## Proteome of colonic epithelial cells from adult mice with intact Dhps (floxed, no Cre) (1 to 261 of 4707)

Epithelial cells were isolated from the colons of adult mice carrying a floxed Dhps allele but no Cre recombinase, so deoxyhypusine synthase is intact. These animals serve as controls for an intestinal epithelium-specific Dhps deletion driven by Villin-Cre. DHPS uses the polyamine spermidine in the first step of hypusine formation, a modification found only on the translation factor eIF5A. Proteins were measured by isobaric (TMT) labelling with fractionation before LC-MS/MS.

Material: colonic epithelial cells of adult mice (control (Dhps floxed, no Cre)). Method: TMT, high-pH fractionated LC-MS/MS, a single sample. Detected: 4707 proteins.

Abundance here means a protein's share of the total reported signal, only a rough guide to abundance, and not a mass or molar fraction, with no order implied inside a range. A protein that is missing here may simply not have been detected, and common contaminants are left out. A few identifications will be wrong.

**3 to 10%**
- Krt8 – Keratin, type II cytoskeletal 8 [P11679]

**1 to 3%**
- Actb – Actin, cytoplasmic 1 [P60710]
- Atp1a1 – Sodium/potassium-transporting ATPase subunit alpha-1 [Q8VDN2]
- Atp5f1a – ATP synthase F(1) complex subunit alpha, mitochondrial [Q03265]
- Atp5f1b – ATP synthase F(1) complex catalytic subunit beta, mitochondrial [P56480]
- Calr – Calreticulin [P14211]
- Ckmt1 – Creatine kinase U-type, mitochondrial [P30275]
- Hspa5 – Endoplasmic reticulum chaperone BiP [P20029]
- Krt19 – Keratin, type I cytoskeletal 19 [P19001]
- P4hb – Protein disulfide-isomerase [P09103]
- Pdia3 – Protein disulfide-isomerase A3 [P27773]
- Slc25a5 – ADP/ATP translocase 2 [P51881]

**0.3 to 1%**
- Acat1 – Acetyl-CoA acetyltransferase, mitochondrial [Q8QZT1]
- Aco2 – Aconitate hydratase, mitochondrial [Q99KI0]
- Acsf2 – Medium-chain acyl-CoA ligase ACSF2, mitochondrial [Q8VCW8]
- Agr2 – Anterior gradient protein 2 homolog [O88312]
- Aldh1b1 – Aldehyde dehydrogenase X, mitochondrial [Q9CZS1]
- Aldh2 – Aldehyde dehydrogenase, mitochondrial [P47738]
- Atp1b1 – Sodium/potassium-transporting ATPase subunit beta-1 [P14094]
- Atp5po – ATP synthase peripheral stalk subunit OSCP, mitochondrial [Q9DB20]
- Canx – Calnexin [P35564]
- Clca1 – Calcium-activated chloride channel regulator 1 [Q9D7Z6]
- Cox4i1 – Cytochrome c oxidase subunit 4 isoform 1, mitochondrial [P19783]
- Cox5b – Cytochrome c oxidase subunit 5B, mitochondrial [P19536]
- Cox6b1 – Cytochrome c oxidase subunit 6B1 [P56391]
- Cox6c – Cytochrome c oxidase subunit 6C [Q9CPQ1]
- Cs – Citrate synthase, mitochondrial [Q9CZU6]
- Cycs – Cytochrome c, somatic [P62897]
- Cyp2c55 – Cytochrome P450 2C55 [Q9D816]
- Eef1a1 – Elongation factor 1-alpha 1 [P10126]
- H1-3 – Histone H1.3 [P43277]
- Hadh – Hydroxyacyl-coenzyme A dehydrogenase, mitochondrial [Q61425]
- Hadha – Trifunctional enzyme subunit alpha, mitochondrial [Q8BMS1]
- Hadhb – Trifunctional enzyme subunit beta, mitochondrial [Q99JY0]
- Hmgcs2 – Hydroxymethylglutaryl-CoA synthase, mitochondrial [P54869]
- Hsp90b1 – Endoplasmin [P08113]
- Hspa8 – Heat shock cognate 71 kDa protein [P63017]
- Hspa9 – Stress-70 protein, mitochondrial [P38647]
- Hspd1 – 60 kDa heat shock protein, mitochondrial [P63038]
- Hspe1 – 10 kDa heat shock protein, mitochondrial [Q64433]
- Idh3a – Isocitrate dehydrogenase [NAD] subunit alpha, mitochondrial [Q9D6R2]
- Krt20 – Keratin, type I cytoskeletal 20 [Q9D312]
- Maoa – Amine oxidase [flavin-containing] A [Q64133]
- Mdh2 – Malate dehydrogenase, mitochondrial [P08249]
- Muc2 – Mucin-2 [Q80Z19]
- Pdia4 – Protein disulfide-isomerase A4 [P08003]
- Phb2 – Prohibitin-2 [O35129]
- Rpn1 – Dolichyl-diphosphooligosaccharide--protein glycosyltransferase subunit 1 [Q91YQ5]
- Rrbp1 – Ribosome-binding protein 1 [Q99PL5]
- Sdha – Succinate dehydrogenase [ubiquinone] flavoprotein subunit, mitochondrial [Q8K2B3]
- Slc25a3 – Solute carrier family 25 member 3 [Q8VEM8]
- Sqor – Sulfide:quinone oxidoreductase, mitochondrial [Q9R112]
- Suclg2 – Succinate--CoA ligase [GDP-forming] subunit beta, mitochondrial [Q9Z2I8]
- Uqcrc2 – Cytochrome b-c1 complex subunit 2, mitochondrial [Q9DB77]
- Vdac1 – Non-selective voltage-gated ion channel VDAC1 [Q60932]

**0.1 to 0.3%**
- Acaa2 – 3-ketoacyl-CoA thiolase, mitochondrial [Q8BWT1]
- Acadl – Long-chain specific acyl-CoA dehydrogenase, mitochondrial [P51174]
- Acadm – Medium-chain specific acyl-CoA dehydrogenase, mitochondrial [P45952]
- Acads – Short-chain specific acyl-CoA dehydrogenase, mitochondrial [Q07417]
- Acadvl – Very long-chain specific acyl-CoA dehydrogenase, mitochondrial [P50544]
- Acta2 – Actin, aortic smooth muscle [P62737]
- Actn4 – Alpha-actinin-4 [P57780]
- Adh1 – Alcohol dehydrogenase 1 [P00329]
- Ak2 – Adenylate kinase 2, mitochondrial [Q9WTP6]
- Ak3 – GTP:AMP phosphotransferase AK3, mitochondrial [Q9WTP7]
- Aldoa – Fructose-bisphosphate aldolase A [P05064]
- Anxa2 – Annexin A2 [P07356]
- Atp2a2 – Sarcoplasmic/endoplasmic reticulum calcium ATPase 2 [O55143]
- Atp2a3 – Sarcoplasmic/endoplasmic reticulum calcium ATPase 3 [Q64518]
- Atp5f1c – ATP synthase F(1) complex subunit gamma, mitochondrial [Q91VR2]
- Atp5f1e – ATP synthase F(1) complex subunit epsilon, mitochondrial [P56382]
- Atp5if1 – ATPase inhibitor, mitochondrial [O35143]
- Atp5me – ATP synthase F(0) complex subunit e, mitochondrial [Q06185]
- Atp5pb – ATP synthase peripheral stalk subunit b, mitochondrial [Q9CQQ7]
- Atp5pd – ATP synthase peripheral stalk subunit d, mitochondrial [Q9DCX2]
- Atp5pf – ATP synthase peripheral stalk subunit F6, mitochondrial [P97450]
- B4galnt2 – Beta-1,4 N-acetylgalactosaminyltransferase 2 [Q09199]
- Bcap31 – B-cell receptor-associated protein 31 [Q61335]
- Bdh1 – D-beta-hydroxybutyrate dehydrogenase, mitochondrial [Q80XN0]
- Bsg – Basigin [P18572]
- Ca1 – Carbonic anhydrase 1 [P13634]
- Calm2 – Calmodulin-2 [P0DP27]
- Cdh17 – Cadherin-17 [Q9R100]
- Ces2c – Acylcarnitine hydrolase [Q91WG0]
- Ces2e – Pyrethroid hydrolase Ces2e [Q8BK48]
- Cfl1 – Cofilin-1 [P18760]
- Cltc – Clathrin heavy chain 1 [Q68FD5]
- Cox5a – Cytochrome c oxidase subunit 5A, mitochondrial [P12787]
- Ctnna1 – Catenin alpha-1 [P26231]
- Ctnnb1 – Catenin beta-1 [Q02248]
- Ctnnd1 – Catenin delta-1 [P30999]
- Cyc1 – Cytochrome c1, heme protein, mitochondrial [Q9D0M3]
- Ddost – Dolichyl-diphosphooligosaccharide--protein glycosyltransferase 48 kDa subunit [O54734]
- Dlat – Dihydrolipoyllysine-residue acetyltransferase component of pyruvate dehydrogenase complex, mitochondrial [Q8BMF4]
- Dld – Dihydrolipoyl dehydrogenase, mitochondrial [O08749]
- Dlst – Dihydrolipoyllysine-residue succinyltransferase component of 2-oxoglutarate dehydrogenase complex, mitochondrial [Q9D2G2]
- Echs1 – Enoyl-CoA hydratase, mitochondrial [Q8BH95]
- Eef2 – Elongation factor 2 [P58252]
- Eno1 – Alpha-enolase [P17182]
- Epcam – Epithelial cell adhesion molecule [Q99JW5]
- Etfa – Electron transfer flavoprotein subunit alpha, mitochondrial [Q99LC5]
- Etfb – Electron transfer flavoprotein subunit beta [Q9DCW4]
- Etfdh – Electron transfer flavoprotein-ubiquinone oxidoreductase, mitochondrial [Q921G7]
- Ethe1 – Persulfide dioxygenase ETHE1, mitochondrial [Q9DCM0]
- Fam3d – Protein FAM3D [P97805]
- Fh – Fumarate hydratase, mitochondrial [P97807]
- Flnb – Filamin-B [Q80X90]
- Galnt7 – N-acetylgalactosaminyltransferase 7 [Q80VA0]
- Ganab – Neutral alpha-glucosidase AB [Q8BHN3]
- Gapdh – Glyceraldehyde-3-phosphate dehydrogenase [P16858]
- Gfpt1 – Glutamine--fructose-6-phosphate aminotransferase [isomerizing] 1 [P47856]
- Glud1 – Glutamate dehydrogenase 1, mitochondrial [P26443]
- Golm1 – Golgi membrane protein 1 [Q91XA2]
- Got2 – Aspartate aminotransferase, mitochondrial [P05202]
- Gstm1 – Glutathione S-transferase Mu 1 [P10649]
- H2ac8 – Histone H2A type 1-E [C0HKE4]
- H3c2 – Histone H3.2 [P84228]
- H4c1 – Histone H4 [P62806]
- Hao2 – 2-Hydroxyacid oxidase 2 [Q9NYQ2]
- Hbb-b1 – Hemoglobin subunit beta-1 [P02088]
- Hk1 – Hexokinase-1 [P17710]
- Hmgb1 – High mobility group protein B1 [P63158]
- Hnrnpa2b1 – Heterogeneous nuclear ribonucleoproteins A2/B1 [O88569]
- Hnrnpa3 – Heterogeneous nuclear ribonucleoprotein A3 [Q8BG05]
- Hnrnpk – Heterogeneous nuclear ribonucleoprotein K [P61979]
- Hnrnpu – Heterogeneous nuclear ribonucleoprotein U [Q8VEK3]
- Hsd11b2 – 11-beta-hydroxysteroid dehydrogenase type 2 [P51661]
- Hsp90ab1 – Heat shock protein HSP 90-beta [P11499]
- Hyou1 – Hypoxia up-regulated protein 1 [Q9JKR6]
- Idh2 – Isocitrate dehydrogenase [NADP], mitochondrial [P54071]
- Immt – MICOS complex subunit Mic60 [Q8CAQ8]
- Krt18 – Keratin, type I cytoskeletal 18 [P05784]
- Krt7 – Keratin, type II cytoskeletal 7 [Q9DCV7]
- Ldha – L-lactate dehydrogenase A chain [P06151]
- Letm1 – Mitochondrial proton/calcium exchanger protein [Q9Z2I0]
- Lmna – Prelamin-A/C [P48678]
- Lmnb1 – Lamin-B1 [P14733]
- Lrpprc – Leucine-rich PPR motif-containing protein, mitochondrial [Q6PB66]
- Lrrc59 – Leucine-rich repeat-containing protein 59 [Q922Q8]
- Me2 – NAD-dependent malic enzyme, mitochondrial [Q99KE1]
- Mtarc2 – Mitochondrial amidoxime reducing component 2 [Q922Q1]
- Mtco2 – Cytochrome c oxidase subunit 2 [P00405]
- Ndufa4 – Cytochrome c oxidase subunit NDUFA4 [Q62425]
- Ndufa7 – NADH dehydrogenase [ubiquinone] 1 alpha subcomplex subunit 7 [Q9Z1P6]
- Ndufs1 – NADH-ubiquinone oxidoreductase 75 kDa subunit, mitochondrial [Q91VD9]
- Ndufv1 – NADH dehydrogenase [ubiquinone] flavoprotein 1, mitochondrial [Q91YT0]
- Nmes1 – Normal mucosa of esophagus-specific gene 1 protein [Q810Q5]
- Nucb1 – Nucleobindin-1 [Q02819]
- Ogdh – 2-oxoglutarate dehydrogenase complex component E1 [Q60597]
- Pc – Pyruvate carboxylase, mitochondrial [Q05920]
- Pdha1 – Pyruvate dehydrogenase E1 component subunit alpha, somatic form, mitochondrial [P35486]
- Pdia6 – Protein disulfide-isomerase A6 [Q922R8]
- Pdxdc1 – Pyridoxal-dependent decarboxylase domain-containing protein 1 [Q99K01]
- Phb1 – Prohibitin 1 [P67778]
- Plec – Plectin [Q9QXS1]
- Ppia – Peptidyl-prolyl cis-trans isomerase A [P17742]
- Ppib – Peptidyl-prolyl cis-trans isomerase B [P24369]
- Ppif – Peptidyl-prolyl cis-trans isomerase F, mitochondrial [Q99KR7]
- Prdx1 – Peroxiredoxin-1 [P35700]
- Psap – Prosaposin [Q61207]
- Rab11b – Ras-related protein Rab-11B [P46638]
- Rab1a – Ras-related protein Rab-1A [P62821]
- S100a6 – Protein S100-A6 [P14069]
- Scp2 – Sterol carrier protein 2 [P32020]
- Sdhb – Succinate dehydrogenase [ubiquinone] iron-sulfur subunit, mitochondrial [Q9CQA3]
- Slc25a24 – Mitochondrial adenyl nucleotide antiporter SLC25A24 [Q8BMD8]
- Sod2 – Superoxide dismutase [Mn], mitochondrial [P09671]
- Sptan1 – Spectrin alpha chain, non-erythrocytic 1 [P16546]
- Sptbn1 – Spectrin beta chain, non-erythrocytic 1 [Q62261]
- Sucla2 – Succinate--CoA ligase [ADP-forming] subunit beta, mitochondrial [Q9Z2I9]
- Suclg1 – Succinate--CoA ligase [ADP/GDP-forming] subunit alpha, mitochondrial [Q9WUM5]
- Tagln – Transgelin [P37804]
- Tkt – Transketolase [P40142]
- Tmed10 – Transmembrane emp24 domain-containing protein 10 [Q9D1D4]
- Tmt1b – Thiol S-methyltransferase TMT1B [Q9DD20]
- Tst – Thiosulfate sulfurtransferase [P52196]
- Tuba1c – Tubulin alpha-1C chain [P68373]
- Tufm – Elongation factor Tu, mitochondrial [Q8BFR5]
- Txndc5 – Thioredoxin domain-containing protein 5 [Q91W90]
- Ugt1a7 – UDP-glucuronosyltransferase 1A7 [Q6ZQM8]
- Uqcrb – Cytochrome b-c1 complex subunit 7 [Q9D855]
- Uqcrc1 – Cytochrome b-c1 complex subunit 1, mitochondrial [Q9CZ13]
- Uqcrfs1 – Cytochrome b-c1 complex subunit Rieske, mitochondrial [Q9CR68]
- Uqcrq – Cytochrome b-c1 complex subunit 8 [Q9CQ69]
- Vapa – Vesicle-associated membrane protein-associated protein A [Q9WV55]
- Vcp – Transitional endoplasmic reticulum ATPase [Q01853]
- Vdac2 – Non-selective voltage-gated ion channel VDAC2 [Q60930]
- Vdac3 – Non-selective voltage-gated ion channel VDAC3 [Q60931]
- Vil1 – Villin-1 [Q62468]
- Ywhaz – 14-3-3 protein zeta/delta [P63101]

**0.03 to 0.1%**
- Abcb1a – ATP-dependent translocase ABCB1 [P21447]
- Abcd3 – ATP-binding cassette sub-family D member 3 [P55096]
- Acly – ATP-citrate synthase [Q91V92]
- Acox1 – Peroxisomal acyl-coenzyme A oxidase 1 [Q9R0H0]
- Acsm3 – Acyl-coenzyme A synthetase ACSM3, mitochondrial [Q3UNX5]
- Afg3l2 – Mitochondrial inner membrane m-AAA protease component AFG3L2 [Q8JZQ2]
- Aifm1 – Apoptosis-inducing factor 1, mitochondrial [Q9Z0X1]
- Anxa4 – Annexin A4 [P97429]
- Atp5f1d – ATP synthase F(1) complex subunit delta, mitochondrial [Q9D3D9]
- Atp5mf – ATP synthase F(0) complex subunit f, mitochondrial [P56135]
- Cdh1 – Cadherin-1 [P09803]
- Chdh – Choline dehydrogenase, mitochondrial [Q8BJ64]
- Copa – Coatomer subunit alpha [Q8CIE6]
- Cox7c – Cytochrome c oxidase subunit 7C, mitochondrial [P17665]
- Cpt1a – Carnitine O-palmitoyltransferase 1, liver isoform [P97742]
- Cpt2 – Carnitine O-palmitoyltransferase 2, mitochondrial [P52825]
- Cyb5r3 – NADH-cytochrome b5 reductase 3 [Q9DCN2]
- Decr1 – 2,4-dienoyl-CoA reductase [(3E)-enoyl-CoA-producing], mitochondrial [Q9CQ62]
- Dstn – Destrin [Q9R0P5]
- Dync1h1 – Cytoplasmic dynein 1 heavy chain 1 [Q9JHU4]
- Eef1g – Elongation factor 1-gamma [Q9D8N0]
- Erlin2 – Erlin-2 [Q8BFZ9]
- Ezr – Ezrin [P26040]
- Flna – Filamin-A [Q8BTM8]
- Glg1 – Golgi apparatus protein 1 [Q61543]
- Gpa33 – Cell surface A33 antigen [Q9JKA5]
- Gpd2 – Glycerol-3-phosphate dehydrogenase, mitochondrial [Q64521]
- Gsto1 – Glutathione S-transferase omega-1 [O09131]
- Hmgcl – Hydroxymethylglutaryl-CoA lyase, mitochondrial [P38060]
- Hnrnpab – Heterogeneous nuclear ribonucleoprotein A/B [Q99020]
- Hnrnpc – Heterogeneous nuclear ribonucleoproteins C1/C2 [Q9Z204]
- Lgals4 – Galectin-4 [Q8K419]
- Mdh1 – Malate dehydrogenase, cytoplasmic [P14152]
- Mia3 – Transport and Golgi organization protein 1 homolog [Q8BI84]
- Mlec – Malectin [Q6ZQI3]
- Mvp – Major vault protein [Q9EQK5]
- Ndufa10 – NADH dehydrogenase [ubiquinone] 1 alpha subcomplex subunit 10, mitochondrial [Q99LC3]
- Ndufa8 – NADH dehydrogenase [ubiquinone] 1 alpha subcomplex subunit 8 [Q9DCJ5]
- Ndufa9 – NADH dehydrogenase [ubiquinone] 1 alpha subcomplex subunit 9, mitochondrial [Q9DC69]
- Ndufab1 – Acyl carrier protein, mitochondrial [Q9CR21]
- Ndufs2 – NADH dehydrogenase [ubiquinone] iron-sulfur protein 2, mitochondrial [Q91WD5]
- Ndufs3 – NADH dehydrogenase [ubiquinone] iron-sulfur protein 3, mitochondrial [Q9DCT2]
- Nme1 – Nucleoside diphosphate kinase A [P15532]
- Oat – Ornithine aminotransferase, mitochondrial [P29758]
- Ociad2 – OCIA domain-containing protein 2 [Q9D8W7]
- Pcca – Propionyl-CoA carboxylase alpha chain, mitochondrial [Q91ZA3]
- Pdhb – Pyruvate dehydrogenase E1 component subunit beta, mitochondrial [Q9D051]
- Pgk1 – Phosphoglycerate kinase 1 [P09411]
- Pkm – Pyruvate kinase PKM [P52480]
- Por – NADPH--cytochrome P450 reductase [P37040]
- Prdx5 – Peroxiredoxin-5, mitochondrial [P99029]
- Prdx6 – Peroxiredoxin-6 [O08709]
- Prkcsh – Glucosidase 2 subunit beta [O08795]
- Rab10 – Ras-related protein Rab-10 [P61027]
- Rab14 – Ras-related protein Rab-14 [Q91V41]
- Rpl4 – Large ribosomal subunit protein uL4 [Q9D8E6]
- Rpl5 – Large ribosomal subunit protein uL18 [P47962]
- Rpn2 – Dolichyl-diphosphooligosaccharide--protein glycosyltransferase subunit 2 [Q9DBG6]
- Rps3 – Small ribosomal subunit protein uS3 [P62908]
- Slc12a2 – Solute carrier family 12 member 2 [P55012]
- Stt3a – Dolichyl-diphosphooligosaccharide--protein glycosyltransferase subunit STT3A [P46978]
- Taldo1 – Transaldolase [Q93092]
- Tm9sf2 – Transmembrane 9 superfamily member 2 [P58021]
- Tomm70 – Mitochondrial import receptor subunit TOM70 [Q9CZW5]
- Tpi1 – Triosephosphate isomerase [P17751]
- Tspan8 – Tetraspanin-8 [Q8R3G9]
- Tubb4b – Tubulin beta-4B chain [P68372]
- Txn – Thioredoxin [P10639]
- Uggt1 – UDP-glucose:glycoprotein glucosyltransferase 1 [Q6P5E4]
- Uqcrh – Cytochrome b-c1 complex subunit 6, mitochondrial [P99028]
- Vwa8 – von Willebrand factor A domain-containing protein 8 [Q8CC88]

Epithelial keratins 8, 19 and 20 appear alongside goblet-cell products such as mucin-2, CLCA1 and AGR2. Many of the top proteins are mitochondrial, including HMGCS2 and beta-oxidation and TCA-cycle enzymes, consistent with colonocytes oxidizing fatty acids such as microbially derived butyrate. Sulfide:quinone oxidoreductase, which colonocytes use to detoxify hydrogen sulfide produced by gut bacteria, also ranks high. Values are each protein's share of the total measured intensity, not absolute amounts. They come from a single sample pooled from three mice, so they do not show variation between individuals.